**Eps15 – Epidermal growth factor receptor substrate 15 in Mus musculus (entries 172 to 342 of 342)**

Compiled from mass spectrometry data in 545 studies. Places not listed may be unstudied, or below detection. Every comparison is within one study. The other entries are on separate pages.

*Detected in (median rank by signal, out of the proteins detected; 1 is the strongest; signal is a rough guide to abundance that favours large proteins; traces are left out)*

  oocytes and preimplantation embryos [no. 1700 of 2600 (1 study)]
  LM3 cells [no. 2500 of 5800 (1 study)]
  quadriceps muscle [no. 2200 of 4700 (2 studies, 1500 to 3000)]
  IMG microglial cells [no. 2900 of 7700 (2 studies, 2700 to 3100)]
  AML cells [no. 2500 of 5600 (1 study)]
  T-cell blasts [no. 2100 of 4100 (1 study)]
  neuroblastoma tumor [no. 3000 of 8200 (2 studies, 2000 to 4000)]
  Pfa1 cells [no. 2100 of 4100 (1 study)]
  lens [no. 1900 of 3100 (2 studies, 1800 to 1900)]
  mini-oocytes [no. 2600 of 6000 (1 study)]
  naive CD8+ T cells [no. 2300 of 4700 (2 studies, 2000 to 2700)]
  submandibular gland [no. 2100 of 3900 (1 study)]
  stomach [no. 3000 of 7700 (3 studies, 2000 to 4200)]
  CGR8 cells [no. 2700 of 6000 (1 study)]
  olfactory bulb [no. 2400 of 4800 (2 studies, 1900 to 2900)]
  heart left ventricle [no. 2500 of 5000 (3 studies, 1500 to 2700)]
  immortalized macrophages [no. 2400 of 4900 (1 study)]
  bone marrow-derived dendritic cells [no. 2000 of 3200 (1 study)]
  saliva [no. 1800 of 2700 (1 study)]
  RAW264.7 cells (Mus musculus with Streptococcus suis) [no. 1900 of 2800 (1 study)]
  embryo head [no. 3000 of 7400 (1 study)]
  left atrium [no. 2600 of 5500 (1 study)]
  neocortex [no. 2600 of 5100 (1 study)]
  ventral tegmental area [no. 2000 of 3200 (1 study)]
  BV-2 cells [no. 2800 of 6100 (4 studies, 1600 to 3700)]
  thoracic aorta [no. 3200 of 7900 (1 study)]
  NSC-34 cells [no. 2900 of 6300 (1 study)]
  cortical thymic epithelial cells [no. 2000 of 2900 (1 study)]
  peripheral nerve [no. 2000 of 2900 (1 study)]
  reprogrammed hepatocytes [no. 2300 of 3800 (1 study)]
  tenocytes [no. 2900 of 6200 (1 study)]
  spinal cord [no. 2200 of 3400 (4 studies, 1800 to 2500)]
  cortical neurons [no. 3300 of 7700 (2 studies, 2900 to 3600)]
  cortical cultures [no. 2400 of 4200 (1 study)]
  gastrocnemius muscle [no. 2600 of 4700 (2 studies, 2300 to 2800)]
  induced regulatory T cells [no. 2300 of 3800 (1 study)]
  neural stem cells [no. 2400 of 4000 (3 studies, 740 to 3400)]
  pancreatic cancer cells [no. 3200 of 7100 (1 study)]
  embryonic stem cells [no. 3000 of 6000 (12 studies, middle half 2600 to 3700)]
  hippocampal neurons [no. 3300 of 7300 (2 studies, 3100 to 3500)]
  right atrium [no. 2900 of 5500 (1 study)]
  Hoxb8 progenitor cells [no. 2700 of 4800 (1 study)]
  colon [no. 2700 of 4800 (7 studies, 1200 to 3100)]
  cardiomyocytes [no. 3000 of 5800 (2 studies, 2700 to 3300)]
  hypothalamus [no. 3100 of 6300 (5 studies, 1600 to 3800)]
  pancreas [no. 3300 of 7000 (3 studies, 1100 to 3600)]
  AML12 cells [no. 3000 of 5800 (2 studies, 2800 to 3200)]
  cardiac outflow tract [no. 3100 of 6200 (1 study)]
  embryo [no. 3000 of 5400 (2 studies, 2300 to 3600)]
  kidney medullary cells [no. 2600 of 4200 (1 study)]
  cecum [no. 2600 of 4200 (1 study)]
  pancreatic cancer organoids [no. 2900 of 5100 (1 study)]
  calvarial osteoblasts [no. 2800 of 4800 (1 study)]
  Neuro-2a cells [no. 3000 of 5200 (2 studies, 2100 to 3900)]
  mIMCD3 cells [no. 3100 of 5400 (1 study)]
  retina [no. 3500 of 6700 (4 studies, 2800 to 3900)]
  left ventricle [no. 3000 of 4900 (3 studies, 2900 to 3600)]
  soleus muscle [no. 3000 of 4800 (3 studies, 2200 to 3400)]
  circle of Willis [no. 2700 of 4000 (1 study)]
  gastric epithelial cells [no. 2900 of 4400 (1 study)]
  right ventricle [no. 3100 of 4900 (3 studies, 3000 to 3200)]
  MIN6 cells [no. 4000 of 8300 (1 study)]
  cortical cultures (Mus musculus with Human alphaherpesvirus 1) [no. 2900 of 4100 (1 study)]
  neural retina [no. 3500 of 6200 (2 studies, 3200 to 3800)]
  J774A.1 cells [no. 3500 of 5900 (1 study)]
  small intestine epithelium [no. 3200 of 4900 (1 study)]
  spinal cord stem cell cultures [no. 3300 of 4900 (1 study)]
  MEF cells [no. 3400 of 5100 (1 study)]
  gastruloids [no. 3500 of 5000 (1 study)]
  intestinal epithelial cells [no. 4200 of 7300 (1 study)]
  posterior presomitic mesoderm [no. 4300 of 7400 (1 study)]
  anterior presomitic mesoderm [no. 4400 of 7500 (1 study)]
  somites [no. 4400 of 7500 (1 study)]
  cancer-associated fibroblasts [no. 3800 of 5500 (1 study)]
  pancreatic islets [no. 4800 of 8400 (3 studies, 2600 to 5500)]
  primary myoblasts [no. 4000 of 6000 (1 study)]
  hematopoietic progenitor cells [no. 4300 of 6600 (1 study)]
  blood myeloid cells [no. 4100 of 6000 (1 study)]
  pluripotent stem cells [no. 4500 of 7000 (1 study)]

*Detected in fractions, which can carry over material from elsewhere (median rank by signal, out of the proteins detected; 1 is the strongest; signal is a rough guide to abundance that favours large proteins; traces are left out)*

  bone marrow-derived dendritic cells, phagosomes [no. 460 of 2300 (1 study)]
  E0771 LM2 cells, plasma membrane [no. 640 of 3300 (1 study)]
  brain, membranes [no. 820 of 4300 (2 studies, 760 to 870)]
  cerebral cortex, synaptoneurosomes [no. 1200 of 8600 (1 study)]
  gastrocnemius muscle, soluble fraction [no. 1000 of 4300 (1 study)]
  lung, nuclear extract [no. 1300 of 7400 (1 study)]
  bone marrow, cytoplasm [no. 1400 of 7300 (1 study)]
  gonadal white adipocytes, culture medium [no. 1400 of 6900 (1 study)]
  primary myoblasts, cytoplasm [no. 1100 of 3800 (1 study)]
  liver, nuclear extract [no. 1600 of 6500 (1 study)]
  heart, membranes [no. 1400 of 4900 (1 study)]
  kidney, nuclear extract [no. 1800 of 7200 (1 study)]
  liver, cytoplasm [no. 1800 of 6600 (1 study)]

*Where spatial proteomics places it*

  plasma membrane [cortical neurons]

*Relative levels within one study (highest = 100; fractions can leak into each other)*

  thymus 100, spleen 90, lung 33
  cultured microglia 100, BV-2 cells 60, microglia 27
  subcutaneous white adipose tissue 100, liver 86, kidney 84, spleen 77, down to large intestine 39
  cerebellum 100, septum 65, tectum 60, striatum 53, down to hippocampus 39
  fractions of 4T1 cells: large extracellular vesicles 100, 2800 g pellet 65, small extracellular vesicles 54, blebbisomes 49, down to motile vesicles 33

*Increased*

  brain of C57BL/6J mice; 4 weeks vs 1 week of age: 1.9-fold (n=9)
  mitochondria isolated from immortalized mouse brown adipocytes differentiated in culture; Mtch2 siRNA knockdown vs control siRNA: 1.7-fold (n=4)
  cerebellar synaptosomes of postnatal day 14 mice; Cstb knockout vs wild type: 13-fold (n=5)
  epididymal visceral white adipose tissue of mice; 8 weeks high-fat diet vs 8 weeks regular chow: 2.5-fold (n=5)
  epididymal visceral white adipose tissue of mice; 4 weeks high-fat diet then 4 weeks chow vs 8 weeks regular chow: 2.1-fold (n=5)
  hearts of 26-day-old Bud23 fl/fl mice; Bud23 knockout (Mck-Cre) vs Cre-negative littermate control: quantified only in Bud23 knockout (n=3)
  heart tissue of mice; heterozygous Chchd10 mutant knock-in vs wild type: 1.3-fold (n=4)
  neutrophils differentiated from mouse Hoxb8 cells for 4 days vs mouse Hoxb8 cell-derived progenitors, before differentiation; day 4 neutrophils vs day 0 progenitors, control cells: 1.8-fold (n=3)
  kidney of C57BL/6J mice; 4 weeks vs 1 week of age: 1.5-fold (n=10)
  oocytes isolated from mouse ovaries; postnatal day 10 vs day 5: 1.6-fold (n=6)
  pancreatic islets of female mice; beta-cell Vps41 knockout vs floxed control: 1.6-fold (n=3)
  sorted male germ cells from mouse testis; zygotene vs leptotene spermatocytes: 1.5-fold (n=3)
  superior mesenteric artery of 14-week-old mice; smooth muscle-specific LRP1 knockout vs wild type: quantified only in LRP1 knockout (n=4)

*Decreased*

  blastocysts from C57BL/6J female x PWK/PhJ male mice, cultured in vitro from 8-cell embryos vs full-grown oocytes of C57BL/6J female mice; blastocyst vs full-grown oocyte: 2.4-fold (n=2)
  cultured Kras-driven mouse cancer cells (PMXS vector control line); interferon gamma vs untreated: 1.3-fold (n=3)
  mouse E14Tg2a embryonic stem cells; serum/LIF steady state vs 2iL ground state: 1.8-fold (n=3)
  mouse E14Tg2a embryonic stem cells; epiblast-like stem cells (72 h) vs 2iL ground state: 1.6-fold (n=3)
  mouse E14Tg2a embryonic stem cells; 2iL to serum/LIF for 3 days vs 2iL: 1.6-fold (n=3)
  mouse E14Tg2a embryonic stem cells; CHIR99021 only (PD0325901 withdrawn) for 1 day vs 2iL: 1.8-fold (n=3)
  mouse E14Tg2a embryonic stem cells; CHIR99021 only (PD0325901 withdrawn) for 3 days vs 2iL: 1.8-fold (n=3)
  mouse embryonic stem cell-derived gastruloids; 48 h vs 0 h: 1.6-fold (n=3)
  mouse embryonic stem cell-derived gastruloids; 96 h vs 0 h: 1.7-fold (n=3)
  mouse embryonic stem cell-derived gastruloids; 120 h vs 0 h: 2.1-fold (n=3)
  immortalized bone-marrow-derived macrophages from mice; Pam3CSK4 priming then transfected Kdo2-lipid A vs untreated: 2.3-fold (n=3)
  liver of mice fed a choline-deficient, L-amino acid-defined, high-fat diet; CGI-58 ASO vs control ASO, both on CDAHFD: 1.5-fold (n=6)
  mouse embryonic fibroblast (MEF) cells; osmotic stress (sucrose 450 mosm/L, 24 h) vs control medium, both Bpgm knockdown: 1.5-fold (n=5)
  oocyte-like cells (mini-oocytes) induced in culture from mouse embryonic stem cells vs fully grown oocytes collected from ovaries of mice; 4F mini-oocytes (day 21) vs in vivo fully grown oocytes: 2.8-fold (n=3)
  oocyte-like cells (mini-oocytes) induced in culture from mouse embryonic stem cells vs fully grown oocytes collected from ovaries of mice; 8F mini-oocytes (day 21) vs in vivo fully grown oocytes: 2.3-fold (n=3)
  neocortex lysate of CD-1 mice; E15.5 vs E14: 2-fold (n=3)
  mouse NIH-3T3 fibroblasts; valinomycin with oleic acid vs valinomycin alone: quantified only in Valinomycin (n=3)

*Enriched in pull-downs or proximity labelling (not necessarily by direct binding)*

  streptavidin pull-downs of biotinylated proteins from cortex of adult mice with astrocyte-specific AAV expression; astrocyte TurboID pull-down vs tdTomato control pull-down, both PBS-injected: 8.9-fold (n=3)
  streptavidin pull-downs of biotinylated proteins from cortex of adult mice with astrocyte-specific AAV expression; astrocyte TurboID pull-down vs tdTomato control pull-down, both LPS-injected: 17-fold (n=3)
  streptavidin pull-downs of biotinylated proteins from isolated cortical blood vessels of adult mice with astrocyte-specific AAV expression; astrocyte TurboID endfoot pull-down vs tdTomato control pull-down, both PBS-injected: 2.3-fold (n=3)
  biotin-labeled proteins enriched from mouse cerebellum after in vivo photo-proximity labeling with GRID2 nanobody Nb381-DBF and labeling reagent 2; light irradiation (50 mA) vs 0 mA: 2-fold (n=2)
  anti-AP-2 alpha and control IgG immunoprecipitates from cerebellum of 8-week-old wild-type mice; AP-2 alpha immunoprecipitation vs control IgG immunoprecipitation: quantified only in AP-2 alpha IP (n=4)
  streptavidin pull-downs from plantar paw skin of adult mice fed biotin water; Advillin-Cre TurboID vs Cre-negative control, both given biotin water: 2.5-fold (n=9)
  anti-FLAG pull-downs from cultured mouse primary neurons; FLAG-Egr1-uORF pull-down vs NIF control pull-down, without cLTP: 3.1-fold (n=3)
  anti-FLAG pull-downs from cultured mouse primary neurons; FLAG-Egr1-uORF pull-down vs NIF control pull-down, with 1 h cLTP: 3-fold (n=3)
  streptavidin pull-downs from sternocleidomastoid muscle of biotin-injected mice; neurofascin-155-TurboID proximity labelling vs no-TurboID control: quantified only in Nfasc-TurboID (n=2)
  immunoprecipitates from nuclear extracts of mouse testis; anti-PRDM9 antibody IP vs rabbit serum mock IP: quantified only in anti-PRDM9 IP (n=3)
  anti-KLF5 and control IgG immunoprecipitations from mouse trophoblast stem cells; KLF5 antibody pull-down vs IgG control: quantified only in TSC KLF5 (n=3)

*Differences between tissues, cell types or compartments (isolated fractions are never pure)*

  extracellular vesicles from mouse 4T1 breast cancer cells; MoVes vs large EVs: 3.5-fold lower (n=3)
  Mus musculus; cerebellum vs frontal cortex: 2.2-fold higher (n=8)
  Mus musculus; mesangial cells vs endothelial cells: 1.6-fold lower (n=5)
  Mus musculus; sorted mast cells vs total peritoneal exudate cells: 1.5-fold lower (n=6)
  Mus musculus; pDC vs cDC1: 1.7-fold higher (n=4)
  Mus musculus; pDC vs cDC2: 2-fold higher (n=4)
  Mus musculus; podocytes vs endothelial cells: 1.6-fold lower (n=5)
  heart tissue of mice; right atrium vs right ventricle: 1.7-fold higher (n=3)
  Mus musculus T-cell blasts; TIS vs parental cell lysate: 2.2-fold higher (n=3)
  Mus musculus T-cell blasts; TIS vs parental cell lysate: 5.1-fold higher (n=3)
  soleus muscle of mice, dissected into parts; tendon vs central muscle: 2.3-fold higher (n=4)
  soleus muscle of mice, dissected into parts; tendon vs muscle-tendon junction: 2-fold higher (n=4)

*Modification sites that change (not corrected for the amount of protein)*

  S108 phosphorylation (P42567): cortex of 4-6 week-old mice; TrkC D240A;D242A knock-in vs wild type: 1.5-fold lower (n=4)
  S324 phosphorylation (P42567): hippocampus of adult male C57BL/6N mice; pilocarpine-induced status epilepticus vs mock treatment, both 24 h after, diazepam given to both: 1.4-fold higher (n=4)
  S324 phosphorylation (P42567): mouse mammary tumour cells with a conditional p38a (Mapk14) allele, SILAC-labelled cultures, phosphopeptide-enriched; p38a deletion (4-hydroxytamoxifen) vs ethanol vehicle: 2.6-fold higher (n=7)
  S798 phosphorylation (P42567): mouse 3T3-L1 adipocytes differentiated in culture; dexamethasone vs untreated, both insulin-stimulated: 7.2-fold higher (n=4)
  S798 phosphorylation (P42567): mouse 3T3-L1 adipocytes differentiated in culture; antimycin A vs untreated, both insulin-stimulated: 5-fold higher (n=4)
  S798 phosphorylation (P42567): mouse 3T3-L1 adipocytes differentiated in culture; dexamethasone vs untreated, both unstimulated: 12-fold higher (n=4)
  S798 phosphorylation (P42567): mouse 3T3-L1 adipocytes differentiated in culture; TNF vs untreated, both unstimulated: 2.4-fold higher (n=4)
  S798 phosphorylation (P42567): mouse 3T3-L1 adipocytes differentiated in culture; antimycin A vs untreated, both unstimulated: 7.8-fold higher (n=4)
  S798 phosphorylation (P42567): mouse Ba/F3 pro-B cells expressing JAK2; ruxolitinib and EPO vs EPO alone, wild-type JAK2: 2.3-fold lower (n=4)
  S798 phosphorylation (P42567): ULK1/ULK2 double knockout mouse embryonic fibroblasts; HBSS starvation (1 h) vs fed DMEM, in ULK1-re-expressing cells: 1.8-fold lower (n=5)
  S816 phosphorylation (P42567): mouse 3T3-L1 adipocytes differentiated in culture; chronic insulin vs untreated, both insulin-stimulated: 1.6-fold higher (n=4)
  S816 phosphorylation (P42567): hippocampus of adult male C57BL/6N mice; pilocarpine-induced status epilepticus vs mock treatment, both 24 h after, diazepam given to both: 1.6-fold higher (n=4)
  T779 phosphorylation (P42567): mouse 3T3-L1 adipocytes differentiated in culture; insulin (100 nM, 10 min) vs no insulin, in control cells: 2.5-fold higher (n=6)
  T779 phosphorylation (P42567): mouse 3T3-L1 adipocytes differentiated in culture; insulin (100 nM, 10 min) vs no insulin, in dexamethasone-treated cells: 3.5-fold higher (n=4)
  T779 phosphorylation (P42567): mouse 3T3-L1 adipocytes differentiated in culture; insulin (100 nM, 10 min) vs no insulin, in MPQ-treated cells: 3.4-fold higher (n=4)
  T779 phosphorylation (P42567): mouse 3T3-L1 adipocytes differentiated in culture; insulin (100 nM, 10 min) vs no insulin, in antimycin A-treated cells: 1.9-fold higher (n=4)
  T779 phosphorylation (P42567): mouse 3T3-L1 adipocytes differentiated in culture; chronic insulin vs untreated, both insulin-stimulated: 1.6-fold lower (n=4)
  T779 phosphorylation (P42567): mouse Ba/F3 pro-B cells expressing JAK2; EPO vs untreated, wild-type JAK2: 2.1-fold higher (n=4)
  T779 phosphorylation (P42567): mouse Ba/F3 pro-B cells expressing JAK2; ruxolitinib and EPO vs EPO alone, wild-type JAK2: 1.5-fold lower (n=4)
  Y850 phosphotyrosine (P42567): mouse NMuMG mammary epithelial cells stably expressing the indicated construct; Fgfr2 lacking exon 18 vs full-length Fgfr2: 2.9-fold higher (n=3)